nuoN – NADH-quinone oxidoreductase subunit N in Pseudomonas putida

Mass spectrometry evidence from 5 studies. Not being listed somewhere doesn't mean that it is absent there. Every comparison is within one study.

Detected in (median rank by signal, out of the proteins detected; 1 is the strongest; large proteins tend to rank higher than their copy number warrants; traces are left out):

* cultured cells | no. 1000 of 2200 (4 studies, 980 to 1700)

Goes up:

* Pseudomonas putida KT2440 engineered strain 2595 | 48 h vs 8 h in deepwell plates | 5.9-fold (n=3)
* rhamnolipid-producing Pseudomonas putida JAG1 (KT2440 derivative) cells grown in M9 mineral medium | acetate vs glucose as sole carbon source | 1.8-fold (n=5)